**CAMK4, Calcium/calmodulin-dependent protein kinase type IV in Homo sapiens**

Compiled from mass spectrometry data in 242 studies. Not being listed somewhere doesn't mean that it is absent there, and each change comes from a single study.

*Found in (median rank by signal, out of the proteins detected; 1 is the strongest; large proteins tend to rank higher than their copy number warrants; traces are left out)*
* prefrontal cortex [rank 570 of 8500 (1 study)]
* Purkinje cells [rank 600 of 3400 (1 study)]
* T2 cells [rank 740 of 4700 (1 study)]
* cerebellum [rank 670 of 3700 (5 studies, 620 to 1100)]
* Mast97 cells [rank 1100 of 8700 (1 study)]
* CD4+CCR6+ T cells [rank 910 of 5000 (1 study)]
* K029A cells [rank 1100 of 6600 (1 study)]
* COR-L24 cells [rank 1200 of 8500 (1 study)]
* substantia nigra [rank 960 of 4800 (3 studies, 590 to 2500)]
* BE(2)-C cells [rank 1100 of 5400 (2 studies, 1000 to 1200)]
* KCNR cells [rank 1400 of 8700 (1 study)]
* temporal cortex [rank 1100 of 4800 (2 studies, 890 to 1200)]
* RC-K8 cells [rank 1400 of 7800 (1 study)]
* naive T cells [rank 1100 of 5400 (1 study)]
* cerebral cortex [rank 1200 of 5500 (5 studies, 610 to 4700)]
* HPB-ALL cells [rank 950 of 3200 (1 study)]
* BT-549 cells [rank 1400 of 7000 (3 studies, 1300 to 3800)]
* hippocampus [rank 1100 of 4100 (4 studies, 940 to 1400)]
* perirhinal cortex [rank 1200 of 4900 (1 study)]
* CA1 region of hippocampus [rank 1300 of 5300 (1 study)]
* MOLT-4 cells [rank 1400 of 6100 (1 study)]
* hippocampal graft (Homo sapiens with Mus musculus) [rank 1700 of 7600 (1 study)]
* CD3+ T cells [rank 1100 of 3100 (1 study)]
* sperm [rank 970 of 2600 (7 studies, 690 to 3400)]
* entorhinal cortex [rank 1300 of 4800 (1 study)]
* peripheral blood mononuclear cells [rank 1500 of 6100 (4 studies, 1100 to 4000)]
* SK-N-BE(2) cells [rank 1600 of 6600 (2 studies, 890 to 2300)]
* OCI-Ly1 cells [rank 1800 of 7900 (1 study)]
* Jurkat cells [rank 1500 of 5900 (18 studies, middle half 1400 to 2100)]
* induced regulatory T cells [rank 1200 of 3500 (1 study)]
* conventional CD4+ T cells [rank 1100 of 3000 (1 study)]
* thymus [rank 1200 of 3100 (1 study)]
* SK-N-BE(2)-C cells [rank 1400 of 4700 (1 study)]
* CD8+ CAR-T cells [rank 1700 of 6400 (1 study)]
* memory T cells [rank 1600 of 5500 (1 study)]
* MAST109 cells [rank 2000 of 8700 (1 study)]
* regulatory T cells [rank 1200 of 3100 (1 study)]
* testis [rank 1700 of 5700 (1 study)]
* dentate gyrus [rank 1600 of 4900 (1 study)]
* MD55A3 cells [rank 2000 of 7700 (1 study)]
* CD4+ T cells [rank 2100 of 7700 (3 studies, 1500 to 4000)]
* cerebellar cortex [rank 920 of 1500 (1 study)]
* premotor cortex [rank 1400 of 3700 (1 study)]
* semen [rank 1000 of 1800 (1 study)]
* iPSC-derived cortical neurons [rank 1700 of 4600 (1 study)]
* SupT1 cells [rank 1200 of 2300 (1 study)]
* activated CD4+ T cells [rank 1500 of 3400 (1 study)]
* Merkel cell carcinoma xenograft tumor (Homo sapiens with Mus musculus) [rank 2600 of 11000 (1 study)]
* white matter [rank 1600 of 3600 (3 studies, 1500 to 1600)]
* temporal lobe [rank 1600 of 3800 (1 study)]
* middle temporal gyrus [rank 1600 of 3200 (1 study)]
* umbilical cord blood [rank 1300 of 2200 (1 study)]
* CD8+ T cell clones [rank 1500 of 2800 (1 study)]
* SH-SY5Y cells [rank 2400 of 7500 (11 studies, middle half 1400 to 3800)]
* iPSC-derived neuronal cells [rank 2400 of 7600 (1 study)]
* CD4+ CAR-T cells [rank 2000 of 5100 (1 study)]
* Ramos cells [rank 2100 of 5500 (4 studies, 1300 to 2500)]
* SK-N-BE(2) cells (Homo sapiens with Human alphaherpesvirus 3) [rank 2100 of 5600 (1 study)]
* amygdala [rank 1200 of 1700 (1 study)]
* midbrain organoids [rank 1500 of 2500 (1 study)]
* HEK293 Flp-In cells [rank 2800 of 8400 (1 study)]
* T cells [rank 2000 of 4200 (6 studies, 720 to 2600)]
* SK-MEL-28 cells [rank 2500 of 7000 (2 studies, 2000 to 3000)]
* frontal cortex [rank 1800 of 3500 (2 studies, 1500 to 2100)]
* neuroblastoma cells [rank 1900 of 3800 (1 study)]
* MOLT-16 cells [rank 1800 of 3400 (1 study)]
* 1BR3-hTERT cells [rank 2700 of 7400 (1 study)]
* NB1 cells [rank 2900 of 8300 (2 studies, 1100 to 4700)]
* parietal cortex [rank 1900 of 3700 (1 study)]
* occipital cortex [rank 2000 of 3800 (1 study)]
* sensorimotor cortex [rank 1800 of 3200 (1 study)]
* dorsolateral prefrontal cortex [rank 1800 of 2800 (1 study)]
* neurons [rank 2500 of 5800 (1 study)]
* melanoma cells [rank 2900 of 7400 (1 study)]
* U2OS cells [rank 2800 of 6700 (7 studies, 1400 to 6000)]
* double-positive cells [rank 2600 of 5800 (1 study)]
* cortical organoids [rank 2400 of 4900 (4 studies, 1900 to 2800)]
* A375 cells [rank 2800 of 6200 (7 studies, 2100 to 4500)]
* SK-N-SH cells (Homo sapiens with Severe acute respiratory syndrome coronavirus 2) [rank 2400 of 4600 (1 study)]
* CD8+ T cells [rank 1800 of 2600 (3 studies, 880 to 2000)]
* MV4-11 cells [rank 3000 of 7400 (1 study)]
* TT cells [rank 3200 of 8100 (1 study)]
* iPSC-derived dopaminergic neurons [rank 3300 of 8800 (1 study)]
* brain [rank 2500 of 5100 (3 studies, 2400 to 3500)]
* HMy2.C1R cells [rank 3200 of 7700 (1 study)]
* NBL-S cells [rank 2200 of 3900 (1 study)]
* 1321N1 cells [rank 3800 of 11000 (1 study)]
* SeAx cells [rank 2100 of 3500 (1 study)]
* SaOS-2 cells [rank 3000 of 7000 (1 study)]
* MEL202 R625G-DEG cells [rank 3200 of 7900 (1 study)]
* SK-MEL-2 cells [rank 3000 of 6600 (1 study)]
* induced neurons [rank 3200 of 7600 (3 studies, 3100 to 3600)]
* iPSC-derived neural cells [rank 3300 of 8300 (1 study)]
* SK-MEL-239 cells [rank 2500 of 4700 (1 study)]
* lymphoma cell lines [rank 3600 of 9100 (1 study)]
* JJN-3 cells [rank 3400 of 8400 (1 study)]
* T-ALL cells [rank 3200 of 7500 (1 study)]
* medulloblastoma [rank 3500 of 7700 (2 studies, 3000 to 4000)]
* telencephalic organoids [rank 3100 of 5900 (1 study)]
* LX-2 cells [rank 3600 of 7300 (2 studies, 3600 to 3700)]
* neural progenitor cells [rank 3200 of 5700 (1 study)]
* SK-MEL-147 cells [rank 3800 of 8000 (1 study)]
* SD-1 cells [rank 3300 of 5700 (1 study)]
* high-grade glioma [rank 3000 of 4600 (1 study)]
* iPSC-derived neurons [rank 3800 of 7500 (4 studies, 1800 to 4400)]
* AC16 cells (Homo sapiens with Severe acute respiratory syndrome coronavirus 2) [rank 3000 of 4400 (1 study)]
* medulloblastoma tumor [rank 4100 of 8300 (1 study)]
* LM2 cells [rank 3900 of 7400 (1 study)]
* SNU-423 cells [rank 3800 of 6600 (1 study)]
* HEK293 cells [rank 4200 of 7900 (10 studies, middle half 3800 to 5300)]
* DAOY cells [rank 4000 of 7000 (1 study)]
* hTERT RPE-1 cells [rank 4200 of 7800 (2 studies, 3400 to 4900)]
* WM239A cells [rank 4000 of 7200 (1 study)]
* LPS141 cells [rank 3900 of 6600 (1 study)]
* HT-1080 cells [rank 4500 of 8500 (2 studies, 4100 to 4800)]
* cerebral organoids [rank 4100 of 7200 (4 studies, 2200 to 4500)]
* KYSE-270 cells [rank 4500 of 8300 (1 study)]
* iPSC-derived midbrain dopaminergic neurons [rank 4100 of 6800 (2 studies, 3600 to 4500)]
* ARPE-19 cells [rank 4500 of 8300 (1 study)]
* A375R cells [rank 3800 of 5600 (1 study)]
* TIG-3 cells [rank 4200 of 6700 (1 study)]
* head and neck squamous cell carcinoma tumor [rank 4900 of 9200 (1 study)]
* GSC456 glioblastoma stem cells [rank 4300 of 7000 (1 study)]
* HFFF-TERT fibroblasts (Homo sapiens with human cytomegalovirus) [rank 4000 of 5800 (1 study)]
* Hs 578T cells [rank 4000 of 5800 (1 study)]
* Calu-3 cells (Homo sapiens with Severe acute respiratory syndrome coronavirus 2) [rank 4500 of 7400 (1 study)]
* MRC-5 cells (Homo sapiens with Simian adenovirus Y25 with Severe acute respiratory syndrome coronavirus 2) [rank 4100 of 5900 (1 study)]
* SW620 cells [rank 4800 of 7900 (1 study)]
* HCT116 cells [rank 5100 of 8800 (4 studies, 4400 to 6000)]
* giant cell tumor of bone cells [rank 4700 of 7000 (1 study)]
* fibroblasts (Homo sapiens with Murine respirovirus) [rank 4800 of 7300 (1 study)]
* SW480 cells [rank 5000 of 7900 (1 study)]
* fibroblasts [rank 4800 of 7300 (1 study)]
* BLM cells [rank 4900 of 7700 (1 study)]
* HEK293T cells [rank 4900 of 7500 (4 studies, 3100 to 5900)]
* Flp-In T-REx 293 cells [rank 5500 of 8300 (1 study)]
* MDA-MB-231 cells [rank 5800 of 9300 (3 studies, 5100 to 6200)]
* HepG2 cells [rank 5400 of 7800 (1 study)]
* HAP1 cells [rank 5500 of 7900 (2 studies, 5000 to 6000)]
* LP-1 cells [rank 5600 of 8100 (1 study)]
* MDA-MB-468 cells [rank 7100 of 11000 (1 study)]

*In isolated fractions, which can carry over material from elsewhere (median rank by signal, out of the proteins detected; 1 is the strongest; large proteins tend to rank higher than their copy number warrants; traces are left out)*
* brain, sarkosyl-insoluble fraction [rank 430 of 2500 (1 study)]
* frontal cortex, sarkosyl-insoluble fraction [rank 550 of 2100 (1 study)]
* cerebral cortex, synaptoneurosomes [rank 930 of 5400 (1 study)]
* angular gyrus, sarkosyl-insoluble fraction [rank 1100 of 7500 (1 study)]
* Jurkat cells, extracellular vesicles [rank 1100 of 4600 (1 study)]
* hippocampus, lysis buffer extract [rank 1100 of 4300 (1 study)]

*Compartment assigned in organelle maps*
* cytosol [U2OS cells, Flp-In 293 cells]

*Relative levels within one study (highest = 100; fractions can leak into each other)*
* autonomic ganglia cancer cell lines 100, thyroid cancer cells 67, skin cancer cell lines 63, soft tissue cancer cell lines 56, down to biliary tract cancer cell lines 8
* BT-549 cells 100, HCC1187 cells 9, HCC1569 cells 8, HCC1937 cells 8, down to MCF7 cells 6
* BT-549 cells 100, MDA-MB-231 cells 12, HCC1599 cells 9, HCC1937 cells 9, down to MDA-MB-453 cells 8
* SH-4 cells 100, SK-MEL-1 cells 81, A375 cells 57, G-361 cells 40, down to RPMI-7951 cells 34
* HPB-ALL cells 100, MHH-CALL-3 cells 91, COG-LL-317 cells 79, Jurkat cells 73, down to COG-LL-394h cells 6
* COR-L24 cells 100, TT cells 27, KYSE-270 cells 10, SU.86.86 cells 3
* Jurkat cells 100, CAL-33 cells 69, SK-N-AS cells 55, HEK293T cells 16
* RPE1 cells 100, U2OS cells 83, HEK293T cells 46, HCT116 cells 42
* HLF cells 100, HLE cells 99, SNU-182 cells 82, PLC/PRF/5 cells 9, down to Huh7 cells 3
* Jurkat cells 100, SK-MEL-2 cells 37, LPS141 cells 26, SK-MEL-147 cells 20, down to BLM cells 10
* Jurkat cells 100, U2OS cells 8, GAMG cells 6, HEK293 cells 5, down to A549 cells 2
* HLF cells 100, HLE cells 99, SNU-182 cells 83, PH5CH-LTm cells 9, down to Huh7 cells 3
* BT-549 cells 100, MCF10A cells 4, MDA-MB-231 cells 3

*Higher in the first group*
* EBV infection (7 days) vs uninfected, in primary B cells isolated from human peripheral blood and cultured: 1.6x (n=3)
* EBV infection (14 days) vs uninfected, in primary B cells isolated from human peripheral blood and cultured: 2.7x (n=3)
* EBV infection (28 days) vs uninfected, in primary B cells isolated from human peripheral blood and cultured: 5x (n=3)
* BT-549 triple-negative breast cancer cells vs non-tumorigenic MCF-10A cells, in human BT-549 breast cancer cells vs human MCF-10A breast epithelial cells: 26x (n=9)
* doxycycline-induced EWSR1-FLI1 knockdown vs untreated, in human CHLA-10 Ewing sarcoma cells with doxycycline-inducible EWSR1-FLI1 shRNA: 1.7x (n=3)
* cortical organoids (IDMA medium) vs undifferentiated iPSCs, in 10-week cortical organoids differentiated from human induced pluripotent stem cells vs human induced pluripotent stem cells (UCLiOO017-A-1 line): 38x (n=3)
* cortical organoids (BrainPhys medium) vs undifferentiated iPSCs, in 10-week cortical organoids differentiated from human induced pluripotent stem cells vs human induced pluripotent stem cells (UCLiOO017-A-1 line): 33x (n=3)
* 5 µM FRB44 vs untreated, in patient-derived GNS166 glioma stem cells cultured as adherent neural stem cell cultures: 1.5x (n=4)
* Ngn2-induced neurons (18 days) vs hiPSCs, in human hiPSC-derived Ngn2-induced neurons vs human hiPSCs: 5.2x (n=2)
* day 1 vs day 0 of neuronal differentiation, in H9 human embryonic stem cells differentiating into induced neurons by NGN2 induction: 1.6x (n=2)
* day 2 vs day 0 of neuronal differentiation, in H9 human embryonic stem cells differentiating into induced neurons by NGN2 induction: 2.8x (n=2)
* day 4 vs day 0 of neuronal differentiation, in H9 human embryonic stem cells differentiating into induced neurons by NGN2 induction: 3.1x (n=2)
* day 6 vs day 0 of neuronal differentiation, in H9 human embryonic stem cells differentiating into induced neurons by NGN2 induction: 2.9x (n=2); this study has 3 more such comparisons
* day 7 of neuronal induction vs undifferentiated iPSCs, in human iPSC-derived cells carrying doxycycline-inducible NGN2, cultured feeder-free: 4.3x (n=3)
* day 14 of neuronal induction vs undifferentiated iPSCs, in human iPSC-derived cells carrying doxycycline-inducible NGN2, cultured feeder-free: 4.4x (n=3)
* iPSC 201B7 vs parental dermal fibroblasts, in human induced pluripotent stem cells 201B7 vs human dermal fibroblasts HDF1388 in culture: 2x (n=3)
* day 17 of differentiation vs day 0, in human induced pluripotent stem cells differentiated into keratinocytes in culture: 2.4x (n=5)
* day 3 of neuronal differentiation vs undifferentiated iPSCs, in human KOLF2.1J iPSCs differentiated into neurons in culture: 3.1x (n=5)
* day 7 of neuronal differentiation vs undifferentiated iPSCs, in human KOLF2.1J iPSCs differentiated into neurons in culture: 3.6x (n=5)
* day 10 of neuronal differentiation vs undifferentiated iPSCs, in human KOLF2.1J iPSCs differentiated into neurons in culture: 4.3x (n=5)
* day 14 of neuronal differentiation vs undifferentiated iPSCs, in human KOLF2.1J iPSCs differentiated into neurons in culture: 4.3x (n=5); this study has 2 more such comparisons
* chronic BRAF-inhibitor resistant vs parental, both DMSO-treated, in human K029A melanoma cells: 1.5x (n=3)
* day 34 vs day 22 of differentiation, in kidney organoids differentiated from human induced pluripotent stem cells: 2.3x (n=3)
* actinomycin D (18 h) vs untreated, in human MDA-MB-231 breast cancer cells: 1.6x (n=5)
* MZ1-resistant vs parental, in human SUM159 breast cancer cells: 2.8x (n=4)
* day 60 vs day 40, in intact dorsal forebrain-enriched telencephalic organoids grown from human H9 embryonic stem cells: 1.5x (n=3)
* day 90 vs day 60, in intact dorsal forebrain-enriched telencephalic organoids grown from human H9 embryonic stem cells: 1.4x (n=3)
* temozolomide for 6 days vs untreated, in human U251 glioblastoma cells under continuous temozolomide treatment: 1.5x (n=5)

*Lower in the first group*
* 6 Gy irradiation (48 h) vs untreated, in PBRM1 knockout cells, in human 1BR3-hTERT immortalized fibroblasts: 2.4x (n=2)
* covalent PIN1 inhibitor CL41 vs DMSO, in cultured human cells: 1.5x (n=2)
* covalent PIN1 inhibitor CL71 vs DMSO, in cultured human cells: 1.4x (n=2)
* embryoid body differentiation vs undifferentiated stem cells, in embryoid bodies differentiated from human HS980 embryonic stem cells vs human HS980 embryonic stem cells: 1.5x (n=3)
* doxycycline-induced EWSR1-FLI1 knockdown vs untreated, in human EW-1 Ewing sarcoma cells with doxycycline-inducible EWSR1-FLI1 shRNA: 1.6x (n=3)
* E326K GCase overexpression vs empty vector, in human Flp-In T-REx HEK293 cells inducibly expressing V5-FLAG-tagged GCase or empty vector: 1.3x (n=2)
* chronic heat stress 39 °C for 1 day vs 37 °C, wild type, in human HEK293T cells: 2.2x (n=3)
* ATP5PD knockout vs wild type, in human HEK293T cells: 2.1x (n=3)
* ionizing radiation-induced senescence vs proliferating cells, in human hTERT RPE-1 retinal pigment epithelial cells: 3.1x (n=4)
* 10 µM DUBTAC A1 (48 h) vs DMSO, in human Huh7 cells: 1.8x (n=3)
* DMAG-17 (3 days) vs untreated, in proliferative early-passage human IMR90 lung fibroblasts: 1.6x (n=3)
* hydrogen peroxide (2 h, lysed 24 h later) vs untreated, in proliferative early-passage human IMR90 lung fibroblasts: 1.6x (n=3)
* triciribine (24 h) vs DMSO (24 h), in human KASUMI-10 acute lymphoblastic leukemia cells: 1.6x (n=4)
* palbociclib (7 days) vs DMSO, in serum-containing medium, in human MDA-MB-231 breast cancer cells: 1.8x (n=2)
* palbociclib (7 days) vs DMSO, serum-free medium for the last 24 h, in human MDA-MB-231 breast cancer cells: 1.6x (n=3)
* doxycycline-induced CDS2 knockout vs DMSO vehicle, in human OMM2.5 uveal melanoma cells expressing Cas9 with a doxycycline-inducible CDS2 sgRNA: 1.6x (n=3)
* day 3 vs day 0 of neuronal induction, 2D culture, in human ReNcell neural stem cells differentiated into neurons: 2x (n=2)
* day 8 vs day 0 of neuronal induction, 2D culture, in human ReNcell neural stem cells differentiated into neurons: 2.3x (n=2)
* day 18 vs day 0 of neuronal induction, 2D culture, in human ReNcell neural stem cells differentiated into neurons: 1.7x (n=2)
* day 18 vs day 0 of neuronal induction, 3D culture, in human ReNcell neural stem cells differentiated into neurons: 1.4x (n=2)
* CTCF degradation by IAA (24 h) vs untreated, in human SEM B-cell acute lymphoblastic leukemia cells carrying an auxin-inducible degron on CTCF: 1.6x (n=3)
* CTCF degradation by IAA (48 h) vs untreated, in human SEM B-cell acute lymphoblastic leukemia cells carrying an auxin-inducible degron on CTCF: 1.9x (n=3)
* differentiation for 10 days vs undifferentiated, wild type, in human SH-SY5Y neuroblastoma cells: 2.5x (n=3)
* Pladienolide B (1.5 nM, 48 h) vs untreated, in human SW620 colorectal adenocarcinoma cells: 1.4x (n=3)
* chronic vs acute stimulation at day 6, in in vitro stimulated primary human T cells: 2.5x (n=3)
* chronic vs acute stimulation at day 8, in in vitro stimulated primary human T cells: 2.7x (n=3)
* semantic dementia vs non-demented controls, in laser-microdissected grey matter of temporal cortex from human post-mortem brain: 1.7x (n=22)
* early-onset Alzheimer's disease vs age-matched cognitively unimpaired younger controls, in post-mortem middle temporal lobe grey matter from human donors: 1.6x (n=11)

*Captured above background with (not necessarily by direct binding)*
* PLPBP co-immunoprecipitation vs control IgG, in co-immunoprecipitations from human HEK293 cells: quantified only in PLPBP IP (n=4)

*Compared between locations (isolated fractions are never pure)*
* nucleus vs cytosol, resting cells, in Homo sapiens CD4+ T cells: 3.1x lower (n=3)
* membrane/organelle fraction vs cytosol, resting cells, in Homo sapiens CD4+ T cells: 3.2x lower (n=3)
* HLE cells vs PH5CH hepatocytes, in Homo sapiens: 21x higher (n=3)
* hSYN1::dTomato+ neurons vs SOX2::EGFP+ progenitors at day 40, in Homo sapiens: 1.4x higher (n=3)
* hSYN1::dTomato+ neurons vs SOX2::EGFP+ progenitors at day 60, in Homo sapiens: 2.6x higher (n=3)
* hSYN1::dTomato+ neurons vs SOX2::EGFP+ progenitors at day 90, in Homo sapiens: 2.4x higher (n=3)
* hSYN1::dTomato+ neurons vs SOX2::EGFP+ progenitors at day 120, in Homo sapiens: 1.4x higher (n=3)

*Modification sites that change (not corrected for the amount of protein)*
* K315 acetylation (Q16566): KANSL2 knockout vs wild type, in human JJN3 multiple myeloma cells: 1.4x lower (n=4)
* S189 phosphorylation (Q16566): ZNF217 knockout vs wild type, in human RC-K8 lymphoma cell clones: 3.9x higher (n=4)
* S341 phosphorylation (Q16566): 10% serum (10 min) vs untreated, in human cardiac myocytes (HCM) in culture: 8.5x higher (n=4)
* S341 phosphorylation (Q16566): trametinib pretreatment vs no inhibitor, both stimulated with BDNF for 45 min, in human SH-SY5Y neuroblastoma cells stably expressing TrkB: 1.8x lower (n=3)
* S341 phosphorylation (Q16566): trametinib plus gefitinib pretreatment vs no inhibitor, both stimulated with BDNF for 45 min, in human SH-SY5Y neuroblastoma cells stably expressing TrkB: 2.1x lower (n=3)
* S360 phosphorylation (Q16566): okadaic acid vs untreated, in human retinal pigment epithelial cells: 1.7x lower (n=3)
* S360 phosphorylation (Q16566): kinase-dead DYRK1A(K188R)-SFB vs wild-type DYRK1A-SFB overexpression, in human RPE-1 retinal pigment epithelial cells: 1.4x lower (n=4)
* T200 phosphorylation (Q16566): 10% serum (10 min) vs untreated, in human cardiac myocytes (HCM) in culture: 18x lower (n=4)